## Bacillus subtilis polA DNA polymerase I [O34996]

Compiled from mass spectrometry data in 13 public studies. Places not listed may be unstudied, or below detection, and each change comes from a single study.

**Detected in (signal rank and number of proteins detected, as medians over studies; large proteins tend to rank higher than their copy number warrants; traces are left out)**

  spores; #180 of 1500 (2 studies, 110 to 250)
  pellicle biofilm; #420 of 2500 (1 study)
  cultured cells; #460 of 1700 (8 studies, middle half 420 to 570)
  spores and germinating cells; #500 of 1500 (1 study)

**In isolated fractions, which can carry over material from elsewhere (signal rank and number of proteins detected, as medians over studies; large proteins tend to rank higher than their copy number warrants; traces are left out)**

  cultured cells, soluble fraction; #390 of 1700 (1 study)

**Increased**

  subtilin-induced IsaA production (2 h) vs non-induced, in cytosolic fraction of Bacillus subtilis 168 carrying pRAG3::isaA grown in LB medium: quantified only in IsaA induced (n=3)